**Uncharacterized protein (NCOA5), Cavia porcellus**

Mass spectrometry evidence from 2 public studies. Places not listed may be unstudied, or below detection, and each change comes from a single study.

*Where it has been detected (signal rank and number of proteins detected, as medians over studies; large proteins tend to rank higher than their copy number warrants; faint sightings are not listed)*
* retina; rank 850 of 6600 (1 study)
* sclera; rank 1700 of 6100 (1 study)
* choroid; rank 4300 of 6700 (1 study)

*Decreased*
* aortic constriction plus isoproterenol heart failure vs sham control, in left ventricle free wall of guinea pig hearts: 1.3-fold (n=4)